**Drosophila melanogaster Phosrestin-1 (Arr2)**

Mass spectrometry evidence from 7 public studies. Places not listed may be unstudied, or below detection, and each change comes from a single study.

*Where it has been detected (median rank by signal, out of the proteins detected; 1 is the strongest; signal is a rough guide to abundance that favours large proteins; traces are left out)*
- head [no. 22 of 4600 (4 studies, 15 to 56)]
- whole body [no. 500 of 2500 (2 studies, 410 to 580)]

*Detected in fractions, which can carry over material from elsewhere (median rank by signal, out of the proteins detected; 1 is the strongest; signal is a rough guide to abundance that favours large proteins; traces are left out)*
- brain, mitochondria [no. 22 of 2000 (1 study)]